== Patellin-5 (PATL5) in Arabidopsis thaliana ==

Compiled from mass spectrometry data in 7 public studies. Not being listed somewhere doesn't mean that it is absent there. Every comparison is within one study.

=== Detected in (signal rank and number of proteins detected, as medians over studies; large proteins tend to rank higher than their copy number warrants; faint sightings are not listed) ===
  seedling | no. 2600 of 5600 (4 studies, 900 to 4400)
  root | no. 4300 of 7800 (2 studies, 3600 to 5000)

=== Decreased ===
  leaves of mature rosette of Arabidopsis thaliana | ciaf1-1 mutant vs wild type Col-0 | 1.3-fold (n=2)
  whole seedlings of Arabidopsis thaliana Col-0 grown 3 days in the dark | 8 h white light vs 0 h (etiolated) | 1.6-fold (n=3)
  whole seedlings of Arabidopsis thaliana Col-0 grown 3 days in the dark | 24 h white light vs 0 h (etiolated) | 2.6-fold (n=3)
  whole seedlings of Arabidopsis thaliana Col-0 grown 3 days in the dark | 48 h white light vs 0 h (etiolated) | 4.3-fold (n=3)
  whole seedlings of Arabidopsis thaliana Col-0 grown 3 days in the dark | 72 h white light vs 0 h (etiolated) | 4.6-fold (n=3)
  whole seedlings of Arabidopsis thaliana Col-0 grown 3 days in the dark | 96 h white light vs 0 h (etiolated) | 6.3-fold (n=3)

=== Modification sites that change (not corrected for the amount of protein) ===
  K279 ubiquitination (K-ε-GG) (Q9M0R2): 10-day-old Arabidopsis thaliana seedlings | dexamethasone (10 µM, 6 h, VND7 induction) vs mock, in VND7-VP16-GR line | 1.8-fold higher (n=4)